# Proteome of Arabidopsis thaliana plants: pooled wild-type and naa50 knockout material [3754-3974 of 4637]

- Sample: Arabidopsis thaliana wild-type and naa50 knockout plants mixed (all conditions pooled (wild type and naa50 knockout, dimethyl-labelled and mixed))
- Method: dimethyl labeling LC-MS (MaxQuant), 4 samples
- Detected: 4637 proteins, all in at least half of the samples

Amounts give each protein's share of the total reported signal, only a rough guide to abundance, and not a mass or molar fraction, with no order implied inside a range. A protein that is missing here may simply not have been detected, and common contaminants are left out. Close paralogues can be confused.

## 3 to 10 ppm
- ADP,ATP carrier protein 3, mitochondrial (AAC3) [O49447]
- Protein ACTIVITY OF BC1 COMPLEX KINASE 7, chloroplastic (ABC1K7) [B9DGY1]
- ABC transporter D family member 1 (ABCD1) [Q94FB9]
- Acyl-CoA-binding domain-containing protein 1 (ACBP1) [Q9SM23]
- Anaerobic nitrite reductase AHB1 (AHB1) [O24520]
- ALA-interacting subunit 1 (ALIS1) [Q9LTW0]
- Pumilio homolog 24 (APUM24) [Q9LRZ3]
- Acireductone dioxygenase 4 (ARD4) [Q8H185]
- Asparagine synthetase [glutamine-hydrolyzing] 3 (ASN3) [Q9LFU1]
- SET domain-containing protein (At1g01920) [AT1G01920]
- tetratricopeptide repeat 3 (At1g04190) [AT1G04190]
- At1g04800 (At1g04800) [AT1G04800]
- 3-hydroxyisobutyryl-CoA hydrolase-like protein 5 (At1g06550) [Q9SHJ8]
- Glucan endo-1,3-beta-glucosidase 1 (At1g11820) [O65399]
- (thale cress) hypothetical protein (At1g13470) [AT1G13470]
- Large ribosomal subunit protein mL46 (At1g14620) [AT1G14620]
- Alpha/beta hydrolase family protein (At1g15060) [AT1G15060]
- F7H2.13 protein (At1g15790) [AT1G15790]
- (thale cress) hypothetical protein (At1g16810) [AT1G16810]
- Thaumatin-like protein (At1g18250) [P50699]
- (thale cress) hypothetical protein (At1g18660) [AT1G18660]
- AT1G19140.1
- AT1G20225.1
- 2-oxoadipate dioxygenase/decarboxylase (At1g27030) [AT1G27030]
- AT1G33330.3
- Uncharacterized protein (At1g48950) [AT1G48950]
- Large ribosomal subunit protein mL101 (rPPR4) (At1g60770) [O22714]
- S5 DRBM domain-containing protein (At1g64880) [AT1G64880]
- (thale cress) hypothetical protein (At1g68300) [AT1G68300]
- cAMP-regulated phosphoprotein 19-related protein (At1g69510) [AT1G69510]
- Transducin family protein / WD-40 repeat family protein (At1g71840) [AT1G71840]
- At2g04280 (AT2G04280.1)
- AT2G17930.1
- rRNA methyltransferase 1, mitochondrial (At2g19870) [AT2G19870]
- Large ribosomal subunit protein uL4m (At2g20060) [AT2G20060]
- Signal peptidase complex subunit 1 (At2g22425) [Q944J0]
- Probable receptor-like protein kinase At2g23200 (At2g23200) [O22187]
- Uncharacterized protein At2g30880 (At2g30880) [AT2G30880]
- AT2G32090.1
- At2g32500 (At2g32500) [AT2G32500]
- Ureidoglycolate hydrolase (At2g35810) [AT2G35810]
- (thale cress) hypothetical protein (At2g40800) [AT2G40800]
- RNA-binding (RRM/RBD/RNP motifs) family protein (At2g44710) [AT2G44710]
- Putative glycerate dehydrogenase (At2g45630) [AT2G45630]
- At1g01640 (At3g01790) [AT3G01790]
- soluble epoxide hydrolase (At3g05600) [AT3G05600]
- CASP-like protein 1D2 (At3g06390) [Q9SQU2]
- AT3G06670.1
- (thale cress) hypothetical protein (At3g07640) [AT3G07640]
- Fes1A (At3g09350) [AT3G09350]
- C18orf8 (At3g12010) [AT3G12010]
- GBF-interacting protein 1 N-terminal domain-containing protein (At3g13990) [AT3G13990]
- Peptide N-acetyl-beta-D-glucosaminyl asparaginase amidase A N-terminal domain-containing protein (At3g14920) [AT3G14920]
- BCCP-Like Protein 2 (AT3G15690.2)
- signal peptidase I (At3g15710) [AT3G15710]
- PTI1-like tyrosine-protein kinase At3g15890 (At3g15890) [Q9LSC2]
- Cell differentiation protein RCD1 homolog (At3g20800) [AT3G20800]
- RRM domain-containing protein (At3g21215) [AT3G21215]
- AT3g23510/MEE5_5 (At3g23530) [AT3G23530]
- Transmembrane protein (At3g25805) [AT3G25805]
- Uncharacterized membrane protein At3g27390 (At3g27390) [Q8GUM4]
- AAA-ATPase At3g28510 (At3g28510/At3g28520/At3g28540) [Q9LH84]
- AT3G58110.2
- Cytochrome P450 family protein (At3g60590) [AT3G60590]
- Probable pre-mRNA-splicing factor ATP-dependent RNA helicase DEAH2 (At3g62310) [Q9LZQ9]
- Late embryogenesis abundant protein (LEA) family protein (At3g62580) [AT3G62580]
- Uncharacterized protein At4g02480 (At4g02480) [AT4G02480]
- Oxidoreductase family protein (At4g17370) [AT4G17370]
- Receptor Serine/Threonine kinase-like protein (At4g18253) [AT4G18253]
- GDSL esterase/lipase At4g28780 (At4g28780) [Q9SVU5]
- Phosphorylase superfamily protein (At4g28940) [AT4G28940]
- DUF1997 family protein, putative (DUF1997) (At4g31115) [AT4G31115]
- Probable clathrin assembly protein At4g32285 (At4g32285) [Q8S9J8]
- G-protein coupled receptor (At4g36440) [AT4G36440]
- Phospholipase-like protein (PEARLI 4) family protein (At4g38550) [AT4G38550]
- ARM repeat superfamily protein (At5g06120) [AT5G06120]
- FAD-binding domain-containing protein (At5g11330) [AT5G11330]
- GDSL esterase/lipase At5g14450 (At5g14450) [Q9LY84]
- Adenine nucleotide alpha hydrolases-like superfamily protein (At5g14680) [AT5G14680]
- ADP-glucose phosphorylase (At5g18200) [Q9FK51]
- Uncharacterized protein At5g18230 (At5g18230) [AT5G18230]
- (thale cress) hypothetical protein (At5g23400) [AT5G23400]
- Uncharacterized protein At5g23575 (At5g23575) [AT5G23575]
- Uncharacterized protein (At5g24460) [AT5G24460]
- Translation initiation factor eIF2B subunit delta (At5g38640) [AT5G38640]
- Cystinosin homolog (At5g40670) [P57758]
- 1-aminocyclopropane-1-carboxylate oxidase homolog 10 (At5g43450) [Q9LSW6]
- UNUSUAL SERINE PROTEASE INHIBITOR (At5g43580) [AT5G43580]
- FAD-dependent oxidoreductase domain-containing protein 1 (At5g48440) [AT5G48440]
- Pantoate--beta-alanine ligase (At5g48840) [Q9FKB3]
- Probable pectate lyase 20 (At5g48900) [Q93WF1]
- DUF7733 domain-containing protein (At5g52420) [AT5G52420]
- AT5G54370.1
- Srp40 C-terminal domain-containing protein (At5g57120) [AT5G57120]
- AT5G64420.1
- Chaperone protein dnaJ 13 (ATJ13) [Q39079]
- NADPH--cytochrome P450 reductase 2 (ATR2) [Q9SUM3]
- Defensin-like protein 192 (ATTI7) [Q42330]
- Beta carbonic anhydrase 5, chloroplastic (BCA5) [Q94CE3]
- RNA-binding protein BRN1 (BRN1/BRN2) [Q8LFS6]
- Callose synthase 2 (CALS2/CALS1) [Q9SL03]
- Calcineurin B-like protein 2 (CBL2/CBL3) [Q8LAS7]
- Protein COFACTOR ASSEMBLY OF COMPLEX C SUBUNIT B CCB4, chloroplastic (CCB4) [Q6NQK9]
- Carbon catabolite repressor protein 4 homolog 1 (CCR4-1) [Q8W0Z9]
- Carbon catabolite repressor protein 4 homolog 4 (CCR4-4) [A8MS41]
- Copper chaperone for superoxide dismutase, chloroplastic/cytosolic (CCS) [Q9LD47]
- Cell division control protein 48 homolog E (CDC48E) [Q9LZF6]
- Probable chalcone--flavanone isomerase 3 (CHI3) [Q8VZW3]
- Protein CHROMATIN REMODELING 4 (CHR4) [F4KBP5]
- CLIP-associated protein (CLASP) [Q8RWY6]
- Chaperonin 60 subunit beta 4, chloroplastic (CPN60B4) [Q9C667]
- Cysteine-rich receptor-like protein kinase 2 (CRK2) [Q9CAL3]
- Cysteine-rich receptor-like protein kinase 8 (CRK8/CRK6) [O65468]
- COP9 signalosome complex subunit 6a (CSN6A) [Q8W206]
- Cullin-3A (CUL3A) [Q9ZVH4]
- 3-ketoacyl-CoA synthase 6 (CUT1/KCS5) [Q9XF43]
- Cytochrome P450 71B11 (CYP71B11) [P58049]
- Cytochrome P450 71B26 (CYP71B26) [Q9LTL0]
- Cytochrome P450 81D1 (CYP81D1) [Q9FG65]
- DDB1- and CUL4-associated factor homolog 1 (DCAF1) [Q9M086]
- Protease Do-like 5, chloroplastic (DEGP5) [Q9SEL7]
- Protease Do-like 7 (DEGP7) [Q8RY22]
- Diacylglycerol kinase 3 (DGK3) [Q8VZG1]
- Protein DUF642 L-GALACTONO-1,4-LACTONE-RESPONSIVE GENE 1 (DGR1) [Q9SSB7]
- Protein DETOXIFICATION 21 (DTX21/DTX23/DTX22) [Q8W488]
- Protein DETOXIFICATION 46, chloroplastic (DTX46) [Q8W4G3]
- Pentatricopeptide repeat-containing protein At3g49240, mitochondrial (EMB1796) [Q9M3A8]
- Protein EMBRYO DEFECTIVE 514 (EMB514) [Q8L557]
- Clathrin interactor EPSIN 2 (EPSIN2) [Q67YI9]
- Protein EARLY RESPONSIVE TO DEHYDRATION 15 (ERD15) [Q39096]
- Eukaryotic peptide chain release factor subunit 1-3 (ERF1-3) [P35614]
- Electron transfer flavoprotein subunit beta, mitochondrial (ETFB) [Q9LSW8]
- Fimbrin-1 (FIM1/FIM2) [Q7G188]
- Fasciclin-like arabinogalactan protein 10 (FLA10) [Q9LZX4]
- Fasciclin-like arabinogalactan protein 16 (FLA16) [Q8RWC5]
- Protein FREE1 (FREE1) [Q9ASS2]
- ATP-dependent zinc metalloprotease FTSH 9, chloroplastic (FTSH9) [Q9FIM2]
- Alpha-L-fucosidase 3 (FXG1) [Q9FXE5]
- Galacturonosyltransferase 8 (GAUT8) [Q9LSG3]
- Glucuronokinase 1 (GLCAK1) [Q93ZC9]
- Putative glutathione peroxidase 7, chloroplastic (GPX7) [Q9SZ54]
- Glutaredoxin-C4 (GRXC4) [Q8LFQ6]
- Glutathione S-transferase U10 (GSTU10) [Q9CA57]
- Glutathione S-transferase U26 (GSTU26) [Q9SHH8]
- Histone deacetylase 19 (HDA19) [O22446]
- Receptor-like protein kinase HERK 1 (HERK1) [Q9LX66]
- Immune-associated nucleotide-binding protein 8 (IAN8) [P54120]
- IAA-amino acid hydrolase ILR1-like 1 (ILL1) [P54969]
- Iron-sulfur cluster assembly protein 1 (ISU1/ISU2/ISU3) [O49627]
- 2-dehydro-3-deoxyphosphooctonate aldolase 2 (KDSA2) [Q6NQL4]
- Lycopene beta cyclase, chloroplastic (LCY1) [Q38933]
- Phosphoglucan phosphatase LSF2, chloroplastic (LSF2) [Q9SRK5]
- Lycopene epsilon cyclase, chloroplastic (LUT2) [Q38932]
- Diaminopimelate decarboxylase 1, chloroplastic (LYSA1) [Q949X7]
- Protein transport protein SEC16A homolog (MAG5) [Q9FGK9]
- Multiple C2 domain and transmembrane region protein 6 (MCTP6) [Q9SKA3]
- Monooxygenase 1 (MO1) [O81815]
- Transportin MOS14 (MOS14) [Q8GUL2]
- Peptide methionine sulfoxide reductase B1, chloroplastic (MSRB1) [Q9C8M2]
- N-terminal acetyltransferase B complex auxiliary subunit NAA25 (NAA25) [F4KEY9]
- Cytosolic Fe-S cluster assembly factor NBP35 (NBP35) [Q8H1Q2]
- High affinity nitrate transporter 2.7 (NRT2.7) [Q9LYK2]
- High-affinity nitrate transporter 3.1 (NRT3.1) [Q9FGS5]
- Nudix hydrolase 14, chloroplastic (NUDT14) [Q9SZ63]
- Nuclear pore complex protein NUP160 (NUP160) [Q9C811]
- Mitochondrial metalloendopeptidase OMA1 (OMA1) [Q9FLI5]
- Probable prolyl 4-hydroxylase 3 (P4H3) [Q9LN20]
- Prolyl 4-hydroxylase 5 (P4H5) [Q24JN5]
- Pectin acetylesterase 8 (PAE8) [Q6DBP4]
- Protein disulfide-isomerase like 2-2 (PDIL2-2) [Q9MAU6]
- Plastid division protein PDV2 (PDV2) [Q9XII1]
- Peroxidase 39 (PER39) [Q9SUT2]
- Peroxidase 51 (PER51) [Q9SZE7]
- ATP-dependent 6-phosphofructokinase 4, chloroplastic (PFK4) [Q9FKG3]
- Prohibitin-4, mitochondrial (PHB4) [Q9LK25]
- Phytochrome B (PHYB) [P14713]
- Phytolongin Phyl1.1 (PHYL1.1) [Q9SN26]
- Protein PIN-LIKES 3 (PILS3) [Q9C9K5]
- Probable pectinesterase/pectinesterase inhibitor 41 (PME41) [Q8RXK7]
- Protein PHLOEM PROTEIN 2-LIKE A1 (PP2A1) [O81865]
- PRA1 family protein B4 (PRA1B4) [O80915]
- U4/U6 small nuclear ribonucleoprotein Prp31 homolog (PRP31) [Q8RXN6]
- PTI1-like tyrosine-protein kinase 2 (PTI12) [O49339]
- Pseudouridine-5'-phosphate glycosidase (PUMY) [Q84K35]
- Probable pectin methyltransferase QUA3 (QUA3) [Q93W95]
- Ras-related protein RABG3c (RABG3C) [Q9LW76]
- DNA repair RAD52-like protein 1, mitochondrial (RAD52-1) [Q9FVV7]
- Transcription initiation factor IIF subunit alpha (RAP74) [Q9SU25]
- Glycine-rich RNA-binding protein 3, mitochondrial (RBG3) [Q9FNR1]
- DEAD-box ATP-dependent RNA helicase 51 (RH51) [Q9LIH9]
- DEAD-box ATP-dependent RNA helicase 7 (RH7) [Q39189]
- RPM1-interacting protein 4 (RIN4) [Q8GYN5]
- 26S proteasome regulatory subunit RPN13 (RPN13) [O48726]
- Disease resistance RPP13-like protein 4 (RPP13L4) [Q38834]
- Stearoyl-[acyl-carrier-protein] 9-desaturase 5, chloroplastic (S-ACP-DES5) [Q9M879]
- Senescence-associated carboxylesterase 101 (SAG101) [Q4F883]
- Probable 3'(2'),5'-bisphosphate nucleotidase 3 (SAL3) [Q8GY63]
- Serine acetyltransferase 3, mitochondrial (SAT3) [Q39218]
- Subtilisin-like protease SBT3.13 (SBT3.13) [Q8GUK4]
- Serine carboxypeptidase-like 50 (SCPL50) [Q9M9Q6]
- Serine carboxypeptidase-like 7 (SCPL7) [Q9SQX6]
- SCY1-like protein 2 B (SCYL2B/SCYL2A) [Q9C9H8]
- Sulfiredoxin, chloroplastic/mitochondrial (SRX) [Q8GY89]
- Protein STRICTOSIDINE SYNTHASE-LIKE 5 (SSL5) [Q9CAZ7]
- Septin and tuftelin-interacting protein 1 homolog 1 (STIPL1) [Q9SHG6]
- SUN domain-containing protein 2 (SUN2) [Q9SG79]
- Transcription initiation factor IIB-2 (TFIIB2) [Q9SS44]
- Transcription elongation factor TFIIS (TFIIS) [Q9ZVH8]
- Mitochondrial import inner membrane translocase subunit TIM10 (TIM10) [Q9ZW33]
- Serine/threonine-protein phosphatase PP1 isozyme 8 (TOPP8/TOPP9) [O82734]
- Oligouridylate-binding protein 1C (UBP1C/UBP1A) [Q9LJH8]
- UDP-glycosyltransferase 73B5 (UGT73B5) [Q9ZQG4]
- UDP-glycosyltransferase 76C5 (UGT76C5/UGT76C3) [Q9FI97]
- Vesicle-associated membrane protein 714 (VAMP714) [Q9FMR5]
- Vacuolar protein sorting-associated protein 32 homolog 2 (VPS32.2) [Q9SZE4]
- Vacuolar protein sorting-associated protein 52 A (VPS52) [Q94KD3]
- Vacuolar protein sorting-associated protein 54, chloroplastic (VPS54) [F4JT76]
- Protein WVD2-like 5 (WDL5) [Q94C48]
- Ribosome biogenesis protein WDR12 homolog (WDR12) [Q9LF27]
- WPP domain-containing protein 1 (WPP1) [Q9FMH6]
- Myosin-17 (XI-K) [F4K5J1]